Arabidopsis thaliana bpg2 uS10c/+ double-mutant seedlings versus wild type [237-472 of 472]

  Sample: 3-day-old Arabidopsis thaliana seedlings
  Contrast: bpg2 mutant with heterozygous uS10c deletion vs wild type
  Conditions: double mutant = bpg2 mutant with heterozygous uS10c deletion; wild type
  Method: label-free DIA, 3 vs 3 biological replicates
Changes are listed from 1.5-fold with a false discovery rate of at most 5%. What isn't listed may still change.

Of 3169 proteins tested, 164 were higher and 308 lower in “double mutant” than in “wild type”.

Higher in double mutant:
  NAD-ME1 – NAD-dependent malic enzyme 1, mitochondrial [Q9SIU0]: 1.7-fold
  PXM16 – Insulin-degrading enzyme-like 1, peroxisomal [O22941]: 1.7-fold
  At2g05830 – Methylthioribose-1-phosphate isomerase [Q9ZUG4]: 1.7-fold
  AGP31 – Non-classical arabinogalactan protein 31 [Q9FZA2]: 1.7-fold
  CAD4 – Cinnamyl alcohol dehydrogenase 4 [P48523]: 1.7-fold
  CXE12 – Probable carboxylesterase 12 [Q9SMN0]: 1.7-fold
  CDA1 – Cytidine deaminase 1 [O65896]: 1.7-fold
  PER22 – Peroxidase 22 [P24102]: 1.7-fold
  At3g53180 – Nodulin / glutamate-ammonia ligase-like protein [AT3G53180]: 1.7-fold
  At1g27020 – 2-oxoadipate dioxygenase/decarboxylase [AT1G27020]: 1.7-fold
  At3g26720 – Alpha-mannosidase At3g26720 [P94078]: 1.7-fold
  ALAAT2 – Alanine aminotransferase 2, mitochondrial [Q9LDV4]: 1.7-fold
  MLP423 – MLP-like protein 423 [Q93VR4]: 1.7-fold
  PLDDELTA – Phospholipase D delta [Q9C5Y0]: 1.7-fold
  CHI1 – Chalcone--flavanone isomerase 1 [P41088]: 1.7-fold
  THFS – Formate--tetrahydrofolate ligase [Q9SPK5]: 1.6-fold
  SUR1 – S-alkyl-thiohydroximate lyase SUR1 [Q9SIV0]: 1.6-fold
  PGIP1 – Polygalacturonase inhibitor 1 [Q9M5J9]: 1.6-fold
  At2g44790 – Uclacyanin-2 [O80517]: 1.6-fold
  EBM – Mannosylglycoprotein endo-beta-mannosidase [Q75W54]: 1.6-fold
  AT3G61820.1: 1.6-fold
  At4g31340 – Uncharacterized protein At4g31340 [AT4G31340]: 1.6-fold
  At2g47970 – NPL4-like protein 2 [O82264]: 1.6-fold
  BGLU44 – Beta-glucosidase 44 [Q9LV33]: 1.6-fold
  SBT1.8 – Subtilisin-like protease SBT1.8 [Q9ZUF6]: 1.6-fold
  At5g26280 – AT5g26280/T19G15_130 [AT5G26280]: 1.6-fold
  At4g29690 – At4g29690 [AT4G29690]: 1.6-fold
  AT5G56350.1: 1.6-fold
  RPL18C – Large ribosomal subunit protein eL18x [Q940B0]: 1.6-fold
  SDH2-1 – Succinate dehydrogenase [ubiquinone] iron-sulfur subunit 1, mitochondrial [Q8LBZ7]: 1.6-fold
  GAD2 – Glutamate decarboxylase 2 [Q42472]: 1.6-fold
  RPL13D – Large ribosomal subunit protein eL13x [Q9FF90]: 1.6-fold
  ABCI8 – Iron-sulfur cluster assembly SufBD family protein ABCI8, chloroplastic [Q9ZS97]: 1.6-fold
  ACX2 – Acyl-coenzyme A oxidase 2, peroxisomal [O65201]: 1.6-fold
  CSD1 – Superoxide dismutase [Cu-Zn] 1 [P24704]: 1.6-fold
  FAAH – Fatty acid amide hydrolase [Q7XJJ7]: 1.6-fold
  FER1 – Ferritin-1, chloroplastic [Q39101]: 1.6-fold
  LTP1 – Non-specific lipid-transfer protein 1 [Q42589]: 1.6-fold
  RPP2D – Large ribosomal subunit protein P2w [Q9LXM8]: 1.5-fold
  HEXO1 – Beta-hexosaminidase 1 [A7WM73]: 1.5-fold
  RIN1 – RuvB-like protein 1 [Q9FMR9]: 1.5-fold
  CSD2 – Superoxide dismutase [Cu-Zn] 2, chloroplastic [O78310]: 1.5-fold
  PRS1 – Ribose-phosphate pyrophosphokinase 1, chloroplastic [Q42581]: 1.5-fold
  IBR3 – Probable acyl-CoA dehydrogenase IBR3 [Q8RWZ3]: 1.5-fold
  CINV1 – Alkaline/neutral invertase CINV1 [Q9LQF2]: 1.5-fold
  TGG1 – Myrosinase 1 [P37702]: 1.5-fold

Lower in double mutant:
  PNSB1 – Photosynthetic NDH subunit of subcomplex B 1, chloroplastic [Q9S9N6]: 3.3-fold
  accD – Acetyl-coenzyme A carboxylase carboxyl transferase subunit beta, chloroplastic [P56765]: 3.3-fold
  At2g27730 – Uncharacterized protein At2g27730, mitochondrial [Q9ZUX4]: 3.3-fold
  DIT1 – Dicarboxylate transporter 1, chloroplastic [Q9LXV3]: 3.2-fold
  DSP4 – Phosphoglucan phosphatase DSP4, chloroplastic [Q9FEB5]: 3.2-fold
  TEB – Protein TEEBE [O22940]: 3.2-fold
  BCA1 – Beta carbonic anhydrase 1, chloroplastic [P27140]: 3.1-fold
  GLN2 – Glutamine synthetase, chloroplastic/mitochondrial [Q43127]: 3.1-fold
  AGT1 – Serine--glyoxylate aminotransferase [Q56YA5]: 3.1-fold
  GLYK – D-glycerate 3-kinase, chloroplastic [Q944I4]: 3.1-fold
  RPL7A – Large ribosomal subunit protein uL30z [Q9SAI5]: 3.1-fold
  PAB – Protein IN CHLOROPLAST ATPASE BIOGENESIS, chloroplastic [Q94JY0]: 3-fold
  FFC – Signal recognition particle subunit SRP54, chloroplastic [P37107]: 3-fold
  RPL9 – Large ribosomal subunit protein bL9c [P25864]: 3-fold
  TIC62 – Protein TIC 62, chloroplastic [Q8H0U5]: 2.9-fold
  RPL15 – Large ribosomal subunit protein uL15c [P25873]: 2.9-fold
  LEA – Probable dehydrin LEA [Q96261]: 2.9-fold
  PSBS – Photosystem II 22 kDa protein, chloroplastic [Q9XF91]: 2.9-fold
  FKBP16-4 – Peptidyl-prolyl cis-trans isomerase FKBP16-4, chloroplastic [Q9SR70]: 2.9-fold
  RCCR – Red chlorophyll catabolite reductase, chloroplastic [Q8LDU4]: 2.8-fold
  YCF54 – Protein YCF54, chloroplastic [Q9LVM3]: 2.8-fold
  RPL10 – Large ribosomal subunit protein uL10c [Q9FY50]: 2.8-fold
  STR4 – Rhodanese-like domain-containing protein 4, chloroplastic [Q9M158]: 2.8-fold
  THIC – Phosphomethylpyrimidine synthase, chloroplastic [O82392]: 2.8-fold
  BSD2 – Protein BUNDLE SHEATH DEFECTIVE 2, chloroplastic [Q9SN73]: 2.8-fold
  At2g42560 – Seed maturation protein [AT2G42560]: 2.8-fold
  RCA – Ribulose bisphosphate carboxylase/oxygenase activase, chloroplastic [P10896]: 2.8-fold
  CKA4 – Casein kinase II subunit alpha-4, chloroplastic [O64816]: 2.7-fold
  CBSX2 – CBS domain-containing protein CBSX2, chloroplastic [Q9C5D0]: 2.7-fold
  RPL3A – Large ribosomal subunit protein uL3c [Q9SKX4]: 2.7-fold
  RPL6 – Large ribosomal subunit protein uL6c [O23049]: 2.7-fold
  AT5G36700.1: 2.7-fold
  RPL5 – Large ribosomal subunit protein uL5c [O04603]: 2.7-fold
  At5g11900 – Translation machinery-associated protein 22 [AT5G11900]: 2.7-fold
  DHAR3 – Glutathione S-transferase DHAR3, chloroplastic [Q8LE52]: 2.7-fold
  HCF244 – Protein HIGH CHLOROPHYLL FLUORESCENCE PHENOTYPE 244, chloroplastic [O65502]: 2.6-fold
  RPL24 – Large ribosomal subunit protein uL24c [P92959]: 2.6-fold
  PETs – Polyprotein of EF-Ts, chloroplastic [Q9SZD6]: 2.6-fold
  ZEP – Zeaxanthin epoxidase, chloroplastic [Q9FGC7]: 2.6-fold
  CFBP1 – Fructose-1,6-bisphosphatase 1, chloroplastic [P25851]: 2.6-fold
  PIFI – Protein POST-ILLUMINATION CHLOROPHYLL FLUORESCENCE INCREASE, chloroplastic [Q9LVZ5]: 2.6-fold
  MET1 – Protein MET1, chloroplastic [Q94BS2]: 2.6-fold
  LFNR1 – Ferredoxin--NADP reductase, leaf isozyme 1, chloroplastic [Q9FKW6]: 2.6-fold
  REC1 – Protein REDUCED CHLOROPLAST COVERAGE 1 [F4HS99]: 2.6-fold
  GAPB – Glyceraldehyde-3-phosphate dehydrogenase GAPB, chloroplastic [P25857]: 2.6-fold
  CSP41B – Chloroplast stem-loop binding protein of 41 kDa b, chloroplastic [Q9SA52]: 2.5-fold
  HPR – Glycerate dehydrogenase HPR, peroxisomal [Q9C9W5]: 2.5-fold
  GAPA1 – Glyceraldehyde-3-phosphate dehydrogenase GAPA1, chloroplastic [P25856]: 2.5-fold
  PIRL4 – Plant intracellular Ras-group-related LRR protein 4 [Q9SVW8]: 2.5-fold
  PORC – Protochlorophyllide reductase C, chloroplastic [O48741]: 2.5-fold
  rpoC2 – DNA-directed RNA polymerase subunit beta'' [P56764]: 2.5-fold
  GAPA2 – Glyceraldehyde-3-phosphate dehydrogenase GAPA2, chloroplastic [Q9LPW0]: 2.5-fold
  CDSP32 – Thioredoxin-like protein CDSP32, chloroplastic [Q9SGS4]: 2.5-fold
  At5g27560 – DUF1995 domain protein, putative (DUF1995) [AT5G27560]: 2.5-fold
  GUN4 – Tetrapyrrole-binding protein, chloroplastic [Q9LX31]: 2.5-fold
  PMDH2 – Malate dehydrogenase 2, peroxisomal [Q9ZP05]: 2.5-fold
  RPL11 – Large ribosomal subunit protein uL11c [Q9MAP3]: 2.5-fold
  SFR2 – Galactolipid galactosyltransferase SFR2, chloroplastic [Q93Y07]: 2.5-fold
  At1g03680 – Thioredoxin M1, chloroplastic [O48737]: 2.4-fold
  At2g21820 – At2g21820 [AT2G21820]: 2.4-fold
  UGT75B1 – UDP-glycosyltransferase 75B1 [Q9LR44]: 2.4-fold
  RPL18 – Large ribosomal subunit protein uL18c [Q9SX68]: 2.4-fold
  HEME1 – Uroporphyrinogen decarboxylase 1, chloroplastic [Q93ZB6]: 2.4-fold
  At1g12800 – Uncharacterized protein At1g12800 [AT1G12800]: 2.4-fold
  RPL21 – Large ribosomal subunit protein bL21c [P51412]: 2.4-fold
  RPL13 – Large ribosomal subunit protein uL13c [Q9SYL9]: 2.4-fold
  HDT4 – Histone deacetylase HDT4 [Q9M4T3]: 2.4-fold
  At5g04600 – (thale cress) hypothetical protein [AT5G04600]: 2.4-fold
  At3g55800 – Sedoheptulose-1,7-bisphosphatase, chloroplastic [P46283]: 2.4-fold
  rpoA – DNA-directed RNA polymerase subunit alpha [P56762]: 2.4-fold
  AK2 – Aspartokinase 2, chloroplastic [O23653]: 2.3-fold
  CSP41A – Chloroplast stem-loop binding protein of 41 kDa a, chloroplastic [Q9LYA9]: 2.3-fold
  GLDP1 – Glycine dehydrogenase (decarboxylating) 1, mitochondrial [Q94B78]: 2.3-fold
  SHM1 – Serine hydroxymethyltransferase 1, mitochondrial [Q9SZJ5]: 2.3-fold
  RPL4 – Large ribosomal subunit protein uL4c [O50061]: 2.3-fold
  TL29 – Thylakoid lumenal 29 kDa protein, chloroplastic [P82281]: 2.3-fold
  At1g71500 – Uncharacterized protein At1g71500 [AT1G71500]: 2.3-fold
  AT4G00860.1: 2.3-fold
  At1g54780 – UPF0603 protein At1g54780, chloroplastic [Q9ZVL6]: 2.3-fold
  RPE – Ribulose-5-phosphate-3-epimerase, chloroplastic [Q9SAU2]: 2.2-fold
  NTRC – NADPH-dependent thioredoxin reductase 3 [O22229]: 2.2-fold
  At3g23620 – Ribosome production factor 2 homolog [Q9LUG5]: 2.2-fold
  MRS2-11 – Magnesium transporter MRS2-11, chloroplastic [Q058N4]: 2.2-fold
  At1g01080 – RNA-binding (RRM/RBD/RNP motifs) family protein [AT1G01080]: 2.2-fold
  HCF136 – Photosystem II stability/assembly factor HCF136, chloroplastic [O82660]: 2.1-fold
  BOU – Mitochondrial carnitine/acylcarnitine carrier-like protein [Q93XM7]: 2.1-fold
  RPL12A/RPL12C – Large ribosomal subunit protein bL12cz [P36210]: 2.1-fold
  At4g15390 – HSR201 like protein [AT4G15390]: 2.1-fold
  At1g17220 – Translation initiation factor IF-2, chloroplastic [Q9SHI1]: 2.1-fold
  STIC2/At4g30620 – Nucleoid-associated protein At2g24020, chloroplastic [O82230]: 2.1-fold
  CHLM – Magnesium protoporphyrin IX methyltransferase, chloroplastic [Q9SW18]: 2.1-fold
  At1g74260 – Probable phosphoribosylformylglycinamidine synthase, chloroplastic/mitochondrial [Q9M8D3]: 2.1-fold
  ADG2 – Glucose-1-phosphate adenylyltransferase large subunit 1, chloroplastic [P55229]: 2.1-fold
  GGAT1 – Glutamate--glyoxylate aminotransferase 1 [Q9LR30]: 2.1-fold
  At3g17520 – Late embryogenesis abundant protein (LEA) family protein [AT3G17520]: 2.1-fold
  At3g43540 – Initiation factor 4F subunit (DUF1350) [AT3G43540]: 2.1-fold
  GDCST – Aminomethyltransferase, mitochondrial [O65396]: 2-fold
  RH5 – DEAD-box ATP-dependent RNA helicase 5 [Q9C551]: 2-fold
  IF3-4 – Translation initiation factor IF3-4, chloroplastic [Q94B52]: 2-fold
  At3g05260 – Glucose and ribitol dehydrogenase homolog 2 [Q9MA93]: 2-fold
  At3g15360 – Thioredoxin M4, chloroplastic [Q9SEU6]: 1.9-fold
  RPL1 – Large ribosomal subunit protein uL1c [Q9LY66]: 1.9-fold
  RER4 – Protein RETICULATA-RELATED 4, chloroplastic [Q94CJ5]: 1.9-fold
  GLO1 – Glycolate oxidase 1 [Q9LRR9]: 1.9-fold
  PGK1 – Phosphoglycerate kinase 1, chloroplastic [Q9LD57]: 1.9-fold
  ABC1K1 – Protein ACTIVITY OF BC1 COMPLEX KINASE 1, chloroplastic [Q8RWG1]: 1.9-fold
  ChlADR1 – NADPH-dependent aldehyde reductase 1, chloroplastic [Q9FZ42]: 1.9-fold
  GDH3 – Glycine cleavage system H protein 3, mitochondrial [Q9LQL0]: 1.9-fold
  TKL-1 – Transketolase-1, chloroplastic [Q8RWV0]: 1.9-fold
  BCA2 – Beta carbonic anhydrase 2, chloroplastic [P42737]: 1.9-fold
  PYG7 – Tetratricopeptide repeat domain-containing protein PYG7, chloroplastic [B9DHG0]: 1.9-fold
  PSA3 – Photosystem I assembly factor PSA3, chloroplastic [Q9M3C6]: 1.9-fold
  NSP2 – Thiohydroximate-O-sulfate sulfur/sulfate-lyase (nitrile-forming) NSP2 [O49326]: 1.9-fold
  RPS25E – Small ribosomal subunit protein eS25w [Q9T029]: 1.9-fold
  AT1G25260.1: 1.9-fold
  NOP5-1 – Probable nucleolar protein 5-1 [O04658]: 1.9-fold
  FBA2 – Fructose-bisphosphate aldolase 2, chloroplastic [Q944G9]: 1.9-fold
  CYFBP – Fructose-1,6-bisphosphatase, cytosolic [Q9MA79]: 1.9-fold
  ATS1 – Glycerol-3-phosphate acyltransferase, chloroplastic [Q43307]: 1.9-fold
  HSD5 – 11-beta-hydroxysteroid dehydrogenase-like 5 [Q9T0G0]: 1.8-fold
  THF1 – Protein THYLAKOID FORMATION 1, chloroplastic [Q9SKT0]: 1.8-fold
  SHM2 – Serine hydroxymethyltransferase 2, mitochondrial [Q94C74]: 1.8-fold
  ASE2 – Amidophosphoribosyltransferase 2, chloroplastic [Q9STG9]: 1.8-fold
  At1g14620 – Large ribosomal subunit protein mL46 [AT1G14620]: 1.8-fold
  At2g33590 – CRL1 [AT2G33590]: 1.8-fold
  CRD1 – Magnesium-protoporphyrin IX monomethyl ester [oxidative] cyclase, chloroplastic [Q9M591]: 1.8-fold
  RPL28C – Large ribosomal subunit protein eL28y [Q9M0E2]: 1.8-fold
  SQD1 – UDP-sulfoquinovose synthase, chloroplastic [O48917]: 1.8-fold
  OASB – Cysteine synthase, chloroplastic/chromoplastic [P47999]: 1.8-fold
  RH7 – DEAD-box ATP-dependent RNA helicase 7 [Q39189]: 1.8-fold
  PAP12 – Probable plastid-lipid-associated protein 12, chloroplastic [Q8LAP6]: 1.8-fold
  RPL15A – Large ribosomal subunit protein eL15z [O23515]: 1.8-fold
  CPN10 – 10 kDa chaperonin, mitochondrial [P34893]: 1.8-fold
  LPD1 – Dihydrolipoyl dehydrogenase 1, mitochondrial [Q9M5K3]: 1.8-fold
  rpoC1 – DNA-directed RNA polymerase subunit beta' [P56763]: 1.8-fold
  SBE2.2 – 1,4-alpha-glucan-branching enzyme 2-2, chloroplastic/amyloplastic [Q9LZS3]: 1.8-fold
  GLDP2 – Glycine dehydrogenase (decarboxylating) 2, mitochondrial [O80988]: 1.8-fold
  DXS – 1-deoxy-D-xylulose-5-phosphate synthase, chloroplastic [Q38854]: 1.7-fold
  CHLP – Geranylgeranyl diphosphate reductase, chloroplastic [Q9CA67]: 1.7-fold
  EIF6-2 – Eukaryotic translation initiation factor 6-2 [Q9M060]: 1.7-fold
  APS1 – Glucose-1-phosphate adenylyltransferase small subunit, chloroplastic [P55228]: 1.7-fold
  CYP97A3 – Protein LUTEIN DEFICIENT 5, chloroplastic [Q93VK5]: 1.7-fold
  RPI3 – Probable ribose-5-phosphate isomerase 3, chloroplastic [Q9S726]: 1.7-fold
  PGMP – Phosphoglucomutase, chloroplastic [Q9SCY0]: 1.7-fold
  HEMC – Porphobilinogen deaminase, chloroplastic [Q43316]: 1.7-fold
  AOR – NADPH-dependent alkenal/one oxidoreductase, chloroplastic [Q9ZUC1]: 1.7-fold
  GLU1 – Ferredoxin-dependent glutamate synthase 1, chloroplastic/mitochondrial [Q9ZNZ7]: 1.7-fold
  At2g47780 – REF/SRPP-like protein At2g47780 [O82246]: 1.7-fold
  At1g14950 – (thale cress) hypothetical protein [AT1G14950]: 1.7-fold
  FBA1 – Fructose-bisphosphate aldolase 1, chloroplastic [Q9SJU4]: 1.7-fold
  ACR11 – ACT domain-containing protein ACR11 [Q9FZ47]: 1.7-fold
  PPD5 – PsbP domain-containing protein 5, chloroplastic [P82715]: 1.7-fold
  EIF(ISO)4G2 – Eukaryotic translation initiation factor isoform 4G-2 [O82233]: 1.7-fold
  YKT61 – VAMP-like protein YKT61 [Q9ZRD6]: 1.7-fold
  LEA29 – Late embryogenesis abundant protein 29 [Q9LW12]: 1.7-fold
  At3g18570 – Oleosin family protein [AT3G18570]: 1.7-fold
  At5g38660 – Uncharacterized protein At5g38660 [AT5G38660]: 1.7-fold
  FTSH5 – ATP-dependent zinc metalloprotease FTSH 5, chloroplastic [Q9FH02]: 1.7-fold
  At5g06290 – 2-Cys peroxiredoxin BAS1-like, chloroplastic [Q9C5R8]: 1.7-fold
  At5g40420 – Oleosin 21.2 kDa [Q39165]: 1.6-fold
  FTSH2 – ATP-dependent zinc metalloprotease FTSH 2, chloroplastic [O80860]: 1.6-fold
  FSD1 – Superoxide dismutase [Fe] 1, chloroplastic [P21276]: 1.6-fold
  FTSH8 – ATP-dependent zinc metalloprotease FTSH 8, chloroplastic [Q8W585]: 1.6-fold
  At5g58330 – Malate dehydrogenase [NADP], chloroplastic [Q8H1E2]: 1.6-fold
  AT1G05240.1: 1.6-fold
  RBP47C' – Polyadenylate-binding protein RBP47C' [Q9SX80]: 1.6-fold
  SVR3 – Putative elongation factor TypA-like SVR3, chloroplastic [F4K410]: 1.6-fold
  NAGK – Acetylglutamate kinase, chloroplastic [Q9SCL7]: 1.6-fold
  At5g01300 – PEBP (Phosphatidylethanolamine-binding protein) family protein [AT5G01300]: 1.6-fold
  GLO2 – Glycolate oxidase 2 [Q9LRS0]: 1.6-fold
  At5g13850 – Nascent polypeptide-associated complex subunit alpha-like protein 3 [Q6ICZ8]: 1.6-fold
  RPL34A – Large ribosomal subunit protein eL34z [Q42351]: 1.6-fold
  At3g03920 – Putative H/ACA ribonucleoprotein complex subunit 1-like protein 1 [Q8VZT0]: 1.6-fold
  PRXQ – Peroxiredoxin Q, chloroplastic [Q9LU86]: 1.6-fold
  GWD3 – Phosphoglucan, water dikinase, chloroplastic [Q6ZY51]: 1.6-fold
  At5g44320 – Eukaryotic translation initiation factor 3 subunit D [AT5G44320]: 1.6-fold
  GRF8 – 14-3-3-like protein G-BOX factor 14 kappa [P48348]: 1.6-fold
  PER1 – 1-Cys peroxiredoxin PER1 [O04005]: 1.5-fold
  AT1G15140.1: 1.5-fold
  RPS10A – Small ribosomal subunit protein eS10z [Q9SW09]: 1.5-fold
  NMT1 – Phosphoethanolamine N-methyltransferase 1 [Q9FR44]: 1.5-fold
  GER3 – Germin-like protein subfamily 3 member 3 [P94072]: 1.5-fold
  BTF3 – Basic transcription factor 3 [Q9SMW7]: 1.5-fold
  At5g66090 – Cell wall integrity/stress response component [AT5G66090]: 1.5-fold
  RPS10B – Small ribosomal subunit protein eS10y [Q9FFS8]: 1.5-fold
  At5g66530 – glucose-6-phosphate 1-epimerase [AT5G66530]: 1.5-fold
  PIP2-6 – Probable aquaporin PIP2-6 [Q9ZV07]: 1.5-fold
  HDT1 – Histone deacetylase HDT1 [Q9FVE6]: 1.5-fold
  RPS18A – Small ribosomal subunit protein uS13z/uS13y/uS13x [P34788]: 1.5-fold
  At1g65090 – Nucleolin [AT1G65090]: 1.5-fold